== CALD1 (Non-muscle caldesmon) in Bos taurus [F1MLW0] ==

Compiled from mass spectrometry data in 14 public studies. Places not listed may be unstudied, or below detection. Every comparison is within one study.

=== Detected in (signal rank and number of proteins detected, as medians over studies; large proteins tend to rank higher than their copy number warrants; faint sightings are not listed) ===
endometrial epithelial cells: #69 of 1700 (1 study)
testis: #120 of 4400 (1 study)
granulosa cells: #120 of 4100 (1 study)
corpus luteum: #150 of 1700 (1 study)
myoblasts: #420 of 4800 (1 study)
MDBK cells: #460 of 3100 (1 study)
MDBK cells (Bos taurus with Caprine alphaherpesvirus 1): #470 of 3100 (1 study)
blastocyst: #520 of 2200 (2 studies, 430 to 610)
anterior pituitary: #980 of 3800 (1 study)
submandibular gland: #1100 of 3100 (1 study)

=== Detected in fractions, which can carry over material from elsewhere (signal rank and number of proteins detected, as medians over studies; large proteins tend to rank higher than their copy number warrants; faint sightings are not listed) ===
ovarian medulla, decellularized extracellular matrix: #330 of 2200 (1 study)
oviduct, decellularized extracellular matrix: #350 of 2500 (1 study)
ovarian cortex, decellularized extracellular matrix: #330 of 1900 (1 study)
heart, mitochondria: #1000 of 3500 (1 study)

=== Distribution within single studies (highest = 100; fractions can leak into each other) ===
ovarian medulla decellularized extracellular matrix 100, ovarian cortex decellularized extracellular matrix 94, oviduct decellularized extracellular matrix 87, endometrium decellularized extracellular matrix 25

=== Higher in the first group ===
blastocyst vs 8-12 cell stage [pools of 4 in vivo-developed embryos from Holstein donor cows]: quantified only in blastocyst (n=4)
conventional differentiation medium vs undifferentiated myoblasts in myoblast medium [primary bovine myoblast lines derived from skeletal muscle and expanded in culture]: 1.9× (n=2)

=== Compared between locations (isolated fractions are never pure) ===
endometrium vs oviduct [Bos taurus decellularized extracellular matrix]: 3.5× lower (n=10)
outer cortex region 1 vs outer cortex region 2 [insoluble fraction of lens cortex fiber cells from bovine lenses]: 2.7× higher (n=4)
outer cortex region 1 vs outer cortex region 2 [soluble fraction of lens cortex fiber cells from bovine lenses]: 3.4× higher (n=4)